Title: Ixodes ricinus putative cystatin-2 precursor, partial (V5H0Y7)

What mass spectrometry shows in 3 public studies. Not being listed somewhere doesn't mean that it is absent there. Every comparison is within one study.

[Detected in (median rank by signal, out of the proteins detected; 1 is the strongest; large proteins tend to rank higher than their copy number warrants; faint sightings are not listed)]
- midgut	#100 of 430 (3 studies, 58 to 160)

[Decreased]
- midgut of adult female Ixodes ricinus ticks | 3 days of feeding vs unfed | quantified only in Unfed (n=3)
- midgut of adult female Ixodes ricinus ticks | 5 days of feeding vs unfed | quantified only in Unfed (n=3)
- midgut of adult female Ixodes ricinus ticks | 4 days after detachment vs unfed | 14x (n=3)